# Whole-cell proteome of Mycolicibacterium smegmatis cultures at 25 hours, with and without sub-inhibitory streptomycin (rows 1–220 of 1988)

Mycolicibacterium smegmatis mc²155, a fast-growing relative of the tuberculosis bacillus, was grown in glucose-supplemented Middlebrook 7H9 broth with Tween-80. Some cultures received a quarter of the minimum bactericidal concentration of streptomycin 2.5 hours after inoculation. Streptomycin is an aminoglycoside that binds the small ribosomal subunit and causes mistranslation. In this study, however, its killing of M. smegmatis was driven mainly by increased TCA cycle flux and a burst of ATP rather than by reactive oxygen species. Cells were harvested at 25 hours, a recovery phase of growth, and lysed by bead-beating; treated and untreated cultures are pooled here.

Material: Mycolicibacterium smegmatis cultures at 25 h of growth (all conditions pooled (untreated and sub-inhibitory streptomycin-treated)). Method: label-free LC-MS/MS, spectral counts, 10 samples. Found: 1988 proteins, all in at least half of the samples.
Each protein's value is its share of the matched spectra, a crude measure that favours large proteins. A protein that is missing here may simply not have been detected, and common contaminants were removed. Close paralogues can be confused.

groES (Co-chaperonin GroES): 1.8%; groEL2 (Chaperonin GroEL 2): 1.7%; MSMEG_4757 (fatty acid synthase): 0.99%; tuf (Elongation factor Tu): 0.87%; dnaK (Chaperone protein DnaK): 0.78%; MSMEG_6242 (alcohol dehydrogenase, iron-containing): 0.73%; groEL1 (Chaperonin GroEL 1): 0.57%; MSMEG_1807 (acetyl-/propionyl-coenzyme A carboxylase alpha chain): 0.54%; acnA (Aconitate hydratase A): 0.54%; cspA (Probable cold shock protein A): 0.54%; gapA (Glyceraldehyde-3-phosphate dehydrogenase): 0.5%; rplL (ribosomal protein L7/L12): 0.49%; metK (S-adenosylmethionine synthase): 0.47%; MSMEG_3507 (fructose-bisphosphate aldolase class-I): 0.46%; tkt (transketolase): 0.46%; pnp (Polyribonucleotide nucleotidyltransferase): 0.43%; tsf (Elongation factor Ts): 0.42%; MSMEG_1813 (propionyl-CoA carboxylase beta chain): 0.42%; MSMEG_5273 (beta-ketoadipyl CoA thiolase): 0.41%; MSMEG_1654 (isocitrate dehydrogenase, NADP-dependent): 0.41%; sucD (succinyl-CoA synthetase, alpha subunit): 0.41%; rpsA (Small ribosomal subunit protein bS1): 0.4%; glnA (Glutamine synthetase): 0.39%; etfB (electron transfer flavoprotein, beta subunit): 0.37%; pckG (Phosphoenolpyruvate carboxykinase [GTP]): 0.36%.
eno (Enolase): 0.35%; MSMEG_0024 (peptidyl-prolyl cis-trans isomerase B): 0.34%; MSMEG_3479 (thiol peroxidase): 0.33%; MSMEG_6398 (antigen 85-A): 0.32%; tig (Trigger factor): 0.32%; tal (Transaldolase): 0.32%; sucC (Succinate--CoA ligase [ADP-forming] subunit beta): 0.31%; rpoA (DNA-directed RNA polymerase subunit alpha): 0.31%; MSMEG_4920 (Probable acetyl-CoA acetyltransferase): 0.3%; ino1 (Inositol-3-phosphate synthase): 0.3%; MSMEG_5789 (Putative thiosulfate sulfurtransferase): 0.3%; katG1 (Catalase-peroxidase 1): 0.3%; panB (3-methyl-2-oxobutanoate hydroxymethyltransferase): 0.3%; rpoB (DNA-directed RNA polymerase subunit beta): 0.29%; gltA (citrate synthase I): 0.29%; MSMEG_2695 (35 kDa protein): 0.29%; MSMEG_5720 (putative 3-hydroxyacyl-CoA dehydrogenase): 0.28%; MSMEG_5790 (Uncharacterized protein MSMEG_5790/MSMEI_5637): 0.28%; etfA (electron transfer flavoprotein, alpha subunit): 0.28%; wag31 (Cell wall synthesis protein Wag31): 0.28%; glcB (malate synthase G): 0.27%; katG2 (Catalase-peroxidase 2): 0.26%; MSMEG_6518 (Uncharacterized protein MSMEG_6518/MSMEI_6344): 0.26%; rpoC (DNA-directed RNA polymerase subunit beta'): 0.26%; atpA (ATP synthase subunit alpha): 0.25%.
atpD (ATP synthase subunit beta): 0.25%; 3-bisphosphoglycerate-dependent: 0.25%; adk (Adenylate kinase): 0.24%; acsA (Acetyl-coenzyme A synthetase): 0.24%; MSMEG_0234 (metallopeptidase): 0.24%; aceA (isocitrate lyase): 0.24%; pepN (aminopeptidase N): 0.24%; MSMEG_0035 (FHA domain protein): 0.24%; greA (Transcription elongation factor GreA): 0.23%; thrC (Threonine synthase): 0.23%; MSMEG_5240 (fumarate hydratase class II): 0.23%; glyA (Serine hydroxymethyltransferase): 0.23%; MSMEG_4340 (NAD/mycothiol-dependent formaldehyde dehydrogenase): 0.22%; pgk (Phosphoglycerate kinase): 0.22%; MSMEG_6431 (Nucleoid-associated protein EspR): 0.22%; grpE (co-chaperone GrpE): 0.22%; gnd (6-phosphogluconate dehydrogenase, decarboxylating): 0.22%; MSMEG_6391 (propionyl-CoA carboxylase beta chain): 0.22%; MSMEG_1543 (eptc-inducible aldehyde dehydrogenase): 0.22%; fgd (F420-dependent glucose-6-phosphate dehydrogenase): 0.22%; pgi (Glucose-6-phosphate isomerase): 0.22%; MSMEG_5199 (putative acyl-CoA dehydrogenase): 0.22%; sucB (2-oxoglutarate dehydrogenase, E2 component, dihydrolipoamide succinyltransferase): 0.21%; pyc (pyruvate carboxylase): 0.21%; mhpF (Acetaldehyde dehydrogenase 2): 0.21%.
asd (aspartate-semialdehyde dehydrogenase): 0.21%; MSMEG_5122 (Ferredoxin): 0.19%; MSMEG_6459 (ferredoxin-dependent glutamate synthase 1): 0.19%; fadD32 (Long-chain-fatty-acid--AMP ligase FadD32): 0.19%; MSMEG_4327 (3-oxoacyl-[acyl-carrier-protein] synthase 1): 0.19%; ilvD (dihydroxy-acid dehydratase): 0.19%; MSMEG_2727 (glutamate binding protein): 0.19%; MSMEG_3811 (universal stress protein family protein, putative): 0.18%; MSMEG_3962 (lactate 2-monooxygenase): 0.18%; MSMEG_5890 (Uncharacterized protein): 0.18%; frr (Ribosome-recycling factor): 0.18%; gcvP (glycine dehydrogenase): 0.18%; acpM (Meromycolate extension acyl carrier protein): 0.18%; MSMEG_1652 (O-acetylhomoserine sulfhydrylase): 0.18%; guaB1 (GMP reductase): 0.18%; clpC1 (ATP-dependent Clp protease ATP-binding subunit ClpC1): 0.17%; rplA (Large ribosomal subunit protein uL1): 0.17%; purH (bifunctional purine biosynthesis protein PurH): 0.17%; kgd (Multifunctional 2-oxoglutarate metabolism enzyme): 0.17%; fabD (Malonyl CoA-acyl carrier protein transacylase): 0.17%; 6-bisphosphatase: 0.17%; MSMEG_5721 (acetyl-CoA acetyltransferase): 0.17%; ilvC (Ketol-acid reductoisomerase (NADP(+))): 0.17%; leuS (Leucine--tRNA ligase): 0.17%; MSMEG_0702 (monooxygenase): 0.17%.
lpdA (dihydrolipoamide dehydrogenase): 0.16%; MSMEG_3106 (quinone oxidoreductase): 0.16%; aceE (Pyruvate dehydrogenase E1 component): 0.16%; MSMEG_3247 (branched-chain amino acid ABC transporter substrate-binding protein): 0.16%; gatB (Aspartyl/glutamyl-tRNA(Asn/Gln) amidotransferase subunit B): 0.16%; MSMEG_0216 (3-hydroxyacyl-CoA dehydrogenase): 0.16%; MSMEG_4891 (Alkyl hydroperoxide reductase C): 0.16%; MSMEG_0400 (peptide synthetase): 0.16%; hup (DNA-binding protein HupB): 0.16%; secA1 (Protein translocase subunit SecA 1): 0.16%; fadE5 (Broad-specificity linear acyl-CoA dehydrogenase FadE5): 0.16%; rplI (Large ribosomal subunit protein bL9): 0.16%; mIHF (Integration host factor): 0.16%; adhc1/adhC2 (NADP-dependent alcohol dehydrogenase C 1): 0.16%; MSMEG_5412 (immunogenic protein MPT63): 0.15%; MSMEG_1574 (glutamate decarboxylase): 0.15%; MSMEG_1809 (putative thiosulfate sulfurtransferase): 0.15%; MSMEG_0402 (linear gramicidin synthetase subunit D): 0.15%; MSMEG_1665 (aldehyde dehydrogenase (NAD) family protein): 0.15%; MSMEG_1603 (Uncharacterized oxidoreductase MSMEG_1603/MSMEI_1564): 0.15%; MSMEG_5427 (ribose-phosphate pyrophosphokinase): 0.15%; MSMEG_4272 (HesB/YadR/YfhF family protein): 0.15%; MSMEG_6452 ([NADP+] succinate-semialdehyde dehydrogenase): 0.15%; MSMEG_6392 (polyketide synthase): 0.15%; nrdE1/nrdE2 (Ribonucleoside-diphosphate reductase subunit alpha 1): 0.15%.
MSMEG_0732 (chaperone ClpB): 0.15%; MSMEG_1662 (taurine-pyruvate aminotransferase): 0.15%; MSMEG_4306 (Uncharacterized protein): 0.14%; ssb (Single-stranded DNA-binding protein): 0.14%; fbpB (Diacylglycerol acyltransferase/mycolyltransferase Ag85B): 0.14%; prfB (Peptide chain release factor 2): 0.14%; MSMEG_2731 (Uncharacterized protein MSMEG_2731/MSMEI_2664): 0.14%; guaB (inosine-5'-monophosphate dehydrogenase): 0.14%; bphI-2 (4-hydroxy-2-oxovalerate aldolase 2): 0.14%; proS (Proline--tRNA ligase): 0.14%; MSMEG_6142 (UDP-glucose 4-epimerase): 0.14%; MSMEG_3235 (ABC-type amino acid transport system, secreted component): 0.14%; sdhA (succinate dehydrogenase, flavoprotein subunit): 0.14%; rho (transcription termination factor Rho): 0.14%; MSMEG_4367 (Formamidase): 0.14%; ileS (isoleucyl-tRNA synthetase): 0.14%; MSMEG_0243 (Haemophore haem-binding domain-containing protein): 0.14%; trxB (thioredoxin-disulfide reductase): 0.14%; MSMEG_2407 (Aldo-keto reductase MSMEG_2407/MSMEI_2346): 0.13%; MSMEG_2408 (Aldo-keto reductase MSMEG_2408/MSMEI_2347): 0.13%; leuC (3-isopropylmalate dehydratase, large subunit): 0.13%; MSMEG_0550 (sulfonate binding protein): 0.13%; MSMEG_5270 (cystathionine beta-synthase): 0.13%; MSMEG_4328 (3-oxoacyl-[acyl-carrier-protein] synthase 2): 0.13%; MSMEG_2450 (adenosylmethionine--8-amino-7-oxononanoate transaminase): 0.13%.
dnaN (Beta sliding clamp): 0.13%; MSMEG_1416 (Pyridine nucleotide-disulphide oxidoreductase): 0.13%; MSMEG_3618 (alanine and proline-rich secreted protein apa): 0.13%; rplJ (Large ribosomal subunit protein uL10): 0.13%; MSMEG_0361 (Glycosyl hydrolase family protein 3): 0.13%; MSMEG_4474 (acyl-CoA oxidase): 0.13%; pheT (phenylalanyl-tRNA synthetase, beta subunit): 0.13%; MSMEG_3159 (methylmalonyl-CoA mutase large subunit): 0.13%; mutA (methylmalonyl-CoA mutase, small subunit): 0.13%; ilvE (Branched-chain-amino-acid aminotransferase): 0.13%; MSMEG_0464 (phosphomethylpyrimidine kinase): 0.13%; glyS (glycyl-tRNA synthetase): 0.12%; MSMEG_2658 (beta-lactamase): 0.12%; MSMEG_1684 (Primosomal protein): 0.12%; tpiA (triosephosphate isomerase): 0.12%; MSMEG_2026 (short chain dehydrogenase): 0.12%; MSMEG_0531 (putative acyl-CoA dehydrogenase): 0.12%; MSMEG_0919 (heparin-binding hemagglutinin): 0.12%; MSMEG_4976 (isochorismatase hydrolase): 0.12%; purA (Adenylosuccinate synthetase): 0.12%; MSMEG_1634 (probable forkhead-associated protein): 0.12%; rpsM (Small ribosomal subunit protein uS13): 0.12%; MSMEG_0131 (AMP-binding enzyme, putative): 0.12%; folD (Bifunctional protein FolD): 0.12%; MSMEG_5770 (Uncharacterized protein): 0.12%.
garA (Glycogen accumulation regulator GarA): 0.12%; argS (Arginine--tRNA ligase): 0.12%; sodA (Superoxide dismutase [Mn]): 0.12%; rplC (Large ribosomal subunit protein uL3): 0.12%; pdxS (Pyridoxal 5'-phosphate synthase subunit PdxS): 0.12%; topA (DNA topoisomerase 1): 0.12%; MSMEG_6746 (Oxidoreductase, aldo/keto reductase family protein): 0.12%; rplB (Large ribosomal subunit protein uL2): 0.12%; MSMEG_6636 ([Mn] superoxide dismutase): 0.11%; ndk (Nucleoside diphosphate kinase): 0.11%; zwf (Glucose-6-phosphate 1-dehydrogenase): 0.11%; MSMEG_1033 (Ribonucleoside-diphosphate reductase subunit beta): 0.11%; MSMEG_5435 (Putative ligase MSMEG_5435/MSMEI_5285): 0.11%; MSMEG_6941 (R3H domain-containing protein): 0.11%; MSMEG_6511 (acyl-CoA dehydrogenase domain protein): 0.11%; MSMEG_3620 (Luciferase-like domain-containing protein): 0.11%; MSMEG_5680 (glyoxalase family protein): 0.11%; MSMEG_4533 (sulfate-binding protein): 0.11%; MSMEG_5830 (29 kda antigen Cfp29): 0.11%; MSMEG_4692 (Uncharacterized protein MSMEG_4692/MSMEI_4575): 0.11%; MSMEG_5055 (NAD-dependent malic enzyme): 0.11%; MSMEG_4915 (alpha-glucan phosphorylase family protein): 0.11%; MSMEG_4270 (adenosine kinase): 0.11%; rpmC (Large ribosomal subunit protein uL29): 0.11%; MSMEG_5538 ([NADP+] succinate-semialdehyde dehydrogenase): 0.11%.
gltX (Glutamate--tRNA ligase): 0.11%; purC (Phosphoribosylaminoimidazole-succinocarboxamide synthase): 0.11%; MSMEG_0102 (putative acyl-CoA dehydrogenase): 0.11%; pat (Aromatic amino acid aminotransferase): 0.11%; mspB/mspA/mspC/… (Porin MspB): 0.11%; MSMEG_2839 (transcriptional accessory protein): 0.11%; rplD (Large ribosomal subunit protein uL4): 0.11%; MSMEG_4646 (pyruvate synthase): 0.11%; rpsB (Small ribosomal subunit protein uS2): 0.1%; rpsI (Small ribosomal subunit protein uS9): 0.1%; rplF (Large ribosomal subunit protein uL6): 0.1%; metZ (O-succinylhomoserine sulfhydrylase): 0.1%; MSMEG_2750 (iron-dependent repressor IdeR): 0.1%; ahpD (Alkyl hydroperoxide reductase AhpD): 0.1%; MSMEG_1934 (ATP-binding protein): 0.1%; pgl (6-phosphogluconolactonase): 0.1%; MSMEG_2758 (sigma factor MysA): 0.1%; MSMEG_1735 (dihydrolipoamide dehydrogenase): 0.1%; prcB (Proteasome subunit beta): 0.1%; MSMEG_5715 (Luciferase-like domain-containing protein): 0.1%.

Chaperones dominate the most abundant proteins: the co-chaperonin GroES, the two GroEL paralogues and DnaK, together with elongation factors Tu and Ts. Fatty acid synthase and acyl-CoA carboxylase subunits rank high, which fits the large lipid and mycolic acid demand of the mycobacterial envelope. Central carbon metabolism is well represented, including aconitase, NADP-dependent isocitrate dehydrogenase, citrate synthase, succinyl-CoA synthetase, GTP-dependent phosphoenolpyruvate carboxykinase and malate synthase of the glyoxylate shunt; because streptomycin-exposed cells are included, these levels do not reflect untreated growth alone. Values are each protein's share of all spectral counts, not absolute amounts.